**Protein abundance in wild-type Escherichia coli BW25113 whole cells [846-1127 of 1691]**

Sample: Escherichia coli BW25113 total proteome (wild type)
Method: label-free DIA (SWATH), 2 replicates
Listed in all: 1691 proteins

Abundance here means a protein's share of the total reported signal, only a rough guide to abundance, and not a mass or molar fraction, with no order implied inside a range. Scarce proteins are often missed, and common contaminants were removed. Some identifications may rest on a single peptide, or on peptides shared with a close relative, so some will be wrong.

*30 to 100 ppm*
ade, Adenine deaminase [P31441]
ahr, Aldehyde reductase Ahr [P27250]
alaA, Glutamate-pyruvate aminotransferase AlaA [P0A959]
allR, HTH-type transcriptional repressor AllR [P0ACN4]
amn, AMP nucleosidase [P0AE12]
ansA, L-asparaginase 1 [P0A962]
ansB, L-asparaginase 2 [P00805]
arcB, Aerobic respiration control sensor protein ArcB [P0AEC3]
aroA, 3-phosphoshikimate 1-carboxyvinyltransferase [P0A6D3]
aroD, 3-dehydroquinate dehydratase [P05194]
artP, Arginine transport ATP-binding protein ArtP [P0AAF6]
atpB, ATP synthase subunit a [P0AB98]
avtA, Valine--pyruvate aminotransferase [P09053]
azoR, FMN-dependent NADH:quinone oxidoreductase [P41407]
betB, Betaine aldehyde dehydrogenase [P17445]
cfa, Cyclopropane-fatty-acyl-phospholipid synthase [P0A9H7]
chrR, Quinone reductase [P0AGE6]
cmoA, Carboxy-S-adenosyl-L-methionine synthase [P76290]
cmoB, tRNA U34 carboxymethyltransferase [P76291]
cnoX, Chaperedoxin [P77395]
coaA, Pantothenate kinase [P0A6I3]
coaBC, Coenzyme A biosynthesis bifunctional protein CoaBC [P0ABQ0]
codA, Cytosine deaminase [P25524]
corA, Magnesium transport protein CorA [P0ABI4]
corC, Magnesium and cobalt efflux protein CorC [P0AE78]
cpdB, 2',3'-cyclic-nucleotide 2'-phosphodiesterase/3'-nucleotidase [P08331]
cra, Catabolite repressor/activator [P0ACP1]
curA, NADPH-dependent curcumin reductase [P76113]
cydD, Glutathione/L-cysteine transport system ATP-binding/permease protein CydD [P29018]
cysD, Sulfate adenylyltransferase subunit 2 [P21156]
cysH, Phosphoadenosine 5'-phosphosulfate reductase [P17854]
cysM, Cysteine synthase B [P16703]
dapE, Succinyl-diaminopimelate desuccinylase [P0AED7]
dcyD, D-cysteine desulfhydrase [P76316]
ddlB, D-alanine--D-alanine ligase B [P07862]
dedD, Cell division protein DedD [P09549]
dkgB, Methylglyoxal reductase DkgB [P30863]
dnaA, Chromosomal replication initiator protein DnaA [P03004]
dnaB, Replicative DNA helicase DnaB [P0ACB0]
dsbG, Thiol:disulfide interchange protein DsbG [P77202]
dusA, tRNA-dihydrouridine(20/20a) synthase [P32695]
efeO, Iron uptake system component EfeO [P0AB24]
elaB, Protein ElaB [P0AEH5]
emrA, Multidrug export protein EmrA [P27303]
emtA, Endo-type membrane-bound lytic murein transglycosylase A [P0C960]
entB, Enterobactin synthase component B [P0ADI4]
entC, Isochorismate synthase EntC [P0AEJ2]
exbD, Biopolymer transport protein ExbD [P0ABV2]
fadB, Fatty acid oxidation complex subunit alpha [P21177]
fadL, Long-chain fatty acid transport protein [P10384]
fadR, Fatty acid metabolism regulator protein [P0A8V6]
fecE, Fe(3+) dicitrate transport ATP-binding protein FecE [P15031]
feoB, Fe(2+) transporter FeoB [P33650]
fkpB, FKBP-type 16 kDa peptidyl-prolyl cis-trans isomerase [P0AEM0]
ftsN, Cell division protein FtsN [P29131]
ftsP, Cell division protein FtsP [P26648]
gabT, 4-aminobutyrate aminotransferase GabT [P22256]
galT, Galactose-1-phosphate uridylyltransferase [P09148]
gcd, Quinoprotein glucose dehydrogenase [P15877]
gdhA, NADP-specific glutamate dehydrogenase [P00370]
ghrA, Glyoxylate/hydroxypyruvate reductase A [P75913]
glcB, Malate synthase G [P37330]
glcG, Protein GlcG [P0AEQ1]
glgA, Glycogen synthase [P0A6U8]
glgB, 1,4-alpha-glucan branching enzyme GlgB [P07762]
glgC, Glucose-1-phosphate adenylyltransferase [P0A6V1]
glnQ, Glutamine transport ATP-binding protein GlnQ [P10346]
glpF, Glycerol uptake facilitator protein [P0AER0]
glpX, Fructose-1,6-bisphosphatase 1 class 2 [P0A9C9]
gpr, L-glyceraldehyde 3-phosphate reductase [Q46851]
grxB, Glutaredoxin 2 [P0AC59]
gstA, Glutathione S-transferase GstA [P0A9D2]
gstB, Glutathione S-transferase GstB [P0ACA7]
gutQ, Arabinose 5-phosphate isomerase GutQ [P17115]
hdeA, Acid stress chaperone HdeA [P0AES9]
hdeB, Acid stress chaperone HdeB [P0AET2]
hemG, Protoporphyrinogen IX dehydrogenase [quinone] [P0ACB4]
hemN, Oxygen-independent coproporphyrinogen III oxidase [P32131]
hflD, High frequency lysogenization protein HflD [P25746]
hflX, GTPase HflX [P25519]
hisB, Histidine biosynthesis bifunctional protein HisB [P06987]
hrpA, ATP-dependent RNA helicase HrpA [P43329]
hscB, Co-chaperone protein HscB [P0A6L9]
htpX, Protease HtpX [P23894]
ilvD, Dihydroxy-acid dehydratase [P05791]
insH21/insH1/insH2/…, Transposase InsH for insertion sequence element IS5U [A0A385XJE6]
iscX, Protein IscX [P0C0L9]
ispA, Farnesyl diphosphate synthase [P22939]
ispB, Octaprenyl diphosphate synthase [P0AD57]
ispU, Ditrans,polycis-undecaprenyl-diphosphate synthase ((2E,6E)-farnesyl-diphosphate specific) [P60472]
katE, Catalase HPII [P21179]
kdsD, Arabinose 5-phosphate isomerase KdsD [P45395]
ldhA, D-lactate dehydrogenase [P52643]
lipB, Octanoyltransferase [P60720]
lolD, Lipoprotein-releasing system ATP-binding protein LolD [P75957]
lolE, Lipoprotein-releasing system transmembrane protein LolE [P75958]
lplA, Lipoate-protein ligase A [P32099]
lpoB, Penicillin-binding protein activator LpoB [P0AB38]
lptE, LPS-assembly lipoprotein LptE [P0ADC1]
lptF, Lipopolysaccharide export system permease protein LptF [P0AF98]
lptM, LPS-assembly lipoprotein LptM [P0ADN6]
ltaE, Low specificity L-threonine aldolase [P75823]
maa, Maltose O-acetyltransferase [P77791]
malF, Maltose/maltodextrin transport system permease protein MalF [P02916]
malQ, 4-alpha-glucanotransferase [P15977]
mdoH, Glucans biosynthesis glucosyltransferase H [P62517]
menC, o-succinylbenzoate synthase [P29208]
metH, Methionine synthase [P13009]
mfd, Transcription-repair-coupling factor [P30958]
mglA, Galactose/methyl galactoside import ATP-binding protein MglA [P0AAG8]
miaA, tRNA dimethylallyltransferase [P16384]
minC, Septum site-determining protein MinC [P18196]
moaC, Cyclic pyranopterin monophosphate synthase [P0A738]
moaD, Molybdopterin synthase sulfur carrier subunit [P30748]
moaE, Molybdopterin synthase catalytic subunit [P30749]
modA, Molybdate-binding protein ModA [P37329]
mqo, Malate:quinone oxidoreductase [P33940]
mrcA, Penicillin-binding protein 1A [P02918]
mrcB, Penicillin-binding protein 1B [P02919]
mukE, Chromosome partition protein MukE [P22524]
murC, UDP-N-acetylmuramate--L-alanine ligase [P17952]
murI, Glutamate racemase [P22634]
murQ, N-acetylmuramic acid 6-phosphate etherase [P76535]
mutS, DNA mismatch repair protein MutS [P23909]
nagC, DNA-binding transcriptional dual regulator NagC [P0AF20]
nagZ, Beta-hexosaminidase [P75949]
narH, Respiratory nitrate reductase 1 beta chain [P11349]
narK, Nitrate/nitrite antiporter NarK [P10903]
nemA, N-ethylmaleimide reductase [P77258]
nfo, Endonuclease 4 [P0A6C1]
nrdR, Transcriptional repressor NrdR [P0A8D0]
nudE, ADP compounds hydrolase NudE [P45799]
ompT, Protease 7 [P09169]
parE, DNA topoisomerase 4 subunit B [P20083]
pdxK, Pyridoxine/pyridoxal/pyridoxamine kinase [P40191]
pdxY, Pyridoxal kinase PdxY [P77150]
pepE, Peptidase E [P0A7C6]
pepT, Peptidase T [P29745]
pfkB, ATP-dependent 6-phosphofructokinase isozyme 2 [P06999]
pitA, Low-affinity inorganic phosphate transporter PitA [P0AFJ7]
plaP, Low-affinity putrescine importer PlaP [P0AA47]
pncC, Nicotinamide-nucleotide amidohydrolase PncC [P0A6G3]
ppiA, Peptidyl-prolyl cis-trans isomerase A [P0AFL3]
pqiB, Intermembrane transport protein PqiB [P43671]
prfA, Peptide chain release factor RF1 [P0A7I0]
prmA, Ribosomal protein L11 methyltransferase [P0A8T1]
proP, Proline/betaine transporter [P0C0L7]
psd, Phosphatidylserine decarboxylase proenzyme [P0A8K1]
pspA, Phage shock protein A [P0AFM6]
pssA, CDP-diacylglycerol--serine O-phosphatidyltransferase PssA [P23830]
pstS, Phosphate-binding protein PstS [P0AG82]
ptsN, Nitrogen regulatory protein [P69829]
purE, N5-carboxyaminoimidazole ribonucleotide mutase [P0AG18]
purF, Amidophosphoribosyltransferase [P0AG16]
putP, Sodium/proline symporter [P07117]
queC, 7-cyano-7-deazaguanine synthase [P77756]
queF, NADPH-dependent 7-cyano-7-deazaguanine reductase [Q46920]
radA, DNA repair protein RadA [P24554]
rapZ, RNase adapter protein RapZ [P0A894]
ratB, UPF0125 protein RatB [P52119]
rbsD, D-ribose pyranase [P04982]
rcnB, Nickel/cobalt homeostasis protein RcnB [P64534]
rhlE, ATP-dependent RNA helicase RhlE [P25888]
ribA, GTP cyclohydrolase-2 [P0A7I7]
ribD, Riboflavin biosynthesis protein RibD [P25539]
rimP, Ribosome maturation factor RimP [P0A8A8]
rlhA, 23S rRNA 5-hydroxycytidine C2501 synthase [P76104]
rlmE, Ribosomal RNA large subunit methyltransferase E [P0C0R7]
rlmH, Ribosomal RNA large subunit methyltransferase H [P0A8I8]
rlmI, Ribosomal RNA large subunit methyltransferase I [P75876]
rlmL, Ribosomal RNA large subunit methyltransferase K/L [P75864]
rlmM, Ribosomal RNA large subunit methyltransferase M [P0ADR6]
rluD, Ribosomal large subunit pseudouridine synthase D [P33643]
rna, Ribonuclease I [P21338]
rnpA, Ribonuclease P protein component [P0A7Y8]
rob, Right origin-binding protein [P0ACI0]
rph, Truncated inactive ribonuclease PH [P0CG19]
rseP, Regulator of sigma-E protease RseP [P0AEH1]
rsfS, Ribosomal silencing factor RsfS [P0AAT6]
rsgA, Small ribosomal subunit biogenesis GTPase RsgA [P39286]
rsmB, Ribosomal RNA small subunit methyltransferase B [P36929]
rsmI, Ribosomal RNA small subunit methyltransferase I [P67087]
selB, Selenocysteine-specific elongation factor [P14081]
serA, D-3-phosphoglycerate dehydrogenase [P0A9T0]
sixA, Phosphohistidine phosphatase SixA [P76502]
slmA, Nucleoid occlusion factor SlmA [P0C093]
slp, Outer membrane protein Slp [P37194]
solA, N-methyl-L-tryptophan oxidase [P40874]
speD, S-adenosylmethionine decarboxylase proenzyme [P0A7F6]
sspB, Stringent starvation protein B [P0AFZ3]
sufC, Probable ATP-dependent transporter SufC [P77499]
tas, Protein tas [P0A9T4]
tatB, Sec-independent protein translocase protein TatB [P69425]
tcyJ, L-cystine-binding protein TcyJ [P0AEM9]
tehB, Tellurite methyltransferase [P25397]
tesB, Acyl-CoA thioesterase 2 [P0AGG2]
thiL, Thiamine-monophosphate kinase [P0AGG0]
thrB, Homoserine kinase [P00547]
tktB, Transketolase 2 [P33570]
tmk, Thymidylate kinase [P0A720]
tolR, Tol-Pal system protein TolR [P0ABV6]
trhO, tRNA uridine(34) hydroxylase [P24188]
trmA, tRNA/tmRNA (uracil-C(5))-methyltransferase [P23003]
trmH, tRNA (guanosine(18)-2'-O)-methyltransferase [P0AGJ2]
trpB, Tryptophan synthase beta chain [P0A879]
truD, tRNA pseudouridine synthase D [Q57261]
trxC, Thioredoxin 2 [P0AGG4]
tsaC, Threonylcarbamoyl-AMP synthase [P45748]
tyrR, HTH-type transcriptional regulatory protein TyrR [P07604]
ubiG, Ubiquinone biosynthesis O-methyltransferase [P17993]
ubiK, Ubiquinone biosynthesis accessory factor UbiK [Q46868]
ung, Uracil-DNA glycosylase [P12295]
ushA, Protein UshA [P07024]
uspD, Universal stress protein D [P0AAB8]
uvrA, UvrABC system protein A [P0A698]
uvrY, Response regulator UvrY [P0AED5]
uxaC, Uronate isomerase [P0A8G3]
waaF, Lipopolysaccharide heptosyltransferase 2 [P37692]
wecB, UDP-N-acetylglucosamine 2-epimerase [P27828]
wecE, dTDP-4-amino-4,6-dideoxygalactose transaminase [P27833]
wzzE, ECA polysaccharide chain length modulation protein [P0AG00]
yaaA, DNA-binding and peroxide stress resistance protein YaaA [P0A8I3]
yacG, DNA gyrase inhibitor YacG [P0A8H8]
yadG, Uncharacterized ABC transporter ATP-binding protein YadG [P36879]
yaeP, UPF0253 protein YaeP [P0A8K5]
yagE, Putative 2-dehydro-3-deoxy-D-gluconate aldolase YagE [P75682]
yajD, Putative HNH nuclease YajD [P0AAQ2]
yajL, Protein/nucleic acid deglycase 3 [Q46948]
ybaK, Cys-tRNA(Pro)/Cys-tRNA(Cys) deacylase YbaK [P0AAR3]
ybfF, Esterase YbfF [P75736]
ybhA, Pyridoxal phosphate phosphatase YbhA [P21829]
ybhB, UPF0098 protein YbhB [P12994]
ybhL, Inner membrane protein YbhL [P0AAC4]
ybiB, Uncharacterized protein YbiB [P30177]
ybjN, Uncharacterized protein YbjN [P0AAY6]
ybjQ, UPF0145 protein YbjQ [P0A8C1]
ybjS, Uncharacterized protein YbjS [P75821]
yccF, Inner membrane protein YccF [P0AB12]
yceB, Uncharacterized lipoprotein YceB [P0AB26]
yceI, Protein YceI [P0A8X2]
ycfH, Uncharacterized metal-dependent hydrolase YcfH [P0AFQ7]
ychN, Protein YchN [P0AB52]
yciA, Acyl-CoA thioester hydrolase YciA [P0A8Z0]
yciH, Uncharacterized protein YciH [P08245]
yciK, Uncharacterized oxidoreductase YciK [P31808]
yciT, Uncharacterized HTH-type transcriptional regulator YciT [P76034]
ydbK, Probable pyruvate-flavodoxin oxidoreductase [P52647]
ydcL, Uncharacterized lipoprotein YdcL [P64451]
ydcY, Uncharacterized protein YdcY [P64455]
yebF, Protein YebF [P33219]
yebG, Uncharacterized protein YebG [P0ACY9]
yedE, Probable transporter YedE [P31064]
yfaY, NMN amidohydrolase-like protein YfaY [P77808]
yfcD, Uncharacterized Nudix hydrolase YfcD [P65556]
yfcZ, UPF0381 protein YfcZ [P0AD33]
yfdH, Prophage bactoprenol glucosyl transferase homolog [P77293]
ygdI, Uncharacterized lipoprotein YgdI [P65292]
yggX, Probable Fe(2+)-trafficking protein [P0A8P3]
ygiF, Inorganic triphosphatase [P30871]
ygiN, Probable quinol monooxygenase YgiN [P0ADU2]
yhbW, Luciferase-like monooxygenase [P0ADV5]
yheS, Probable ATP-binding protein YheS [P63389]
yhhX, Uncharacterized oxidoreductase YhhX [P46853]
yhiI, Uncharacterized protein YhiI [P37626]
yiaF, Uncharacterized protein YiaF [P0ADK0]
yibT, Uncharacterized protein YibT [Q2M7R5]
yieP, Uncharacterized HTH-type transcriptional regulator YieP [P31475]
yigI, Medium/long-chain acyl-CoA thioesterase YigI [P0ADP2]
yihX, Alpha-D-glucose 1-phosphate phosphatase YihX [P0A8Y3]
yjbJ, UPF0337 protein YjbJ [P68206]
yjeI, Uncharacterized protein YjeI [P0AF70]
yjjX, Inosine/xanthosine triphosphatase [P39411]
ykgE, Uncharacterized protein YkgE [P77252]
ykgF, Uncharacterized electron transport protein YkgF [P77536]
ykgG, Uncharacterized protein YkgG [P77433]
yqcA, Flavodoxin YqcA [P65367]
yqgE, UPF0301 protein YqgE [P0A8W5]
yrdA, Protein YrdA [P0A9W9]
ytfP, Gamma-glutamylcyclotransferase family protein YtfP [P0AE48]
zapA, Cell division protein ZapA [P0ADS2]
zapD, Cell division protein ZapD [P36680]
zntA, Zinc/cadmium/lead-transporting P-type ATPase [P37617]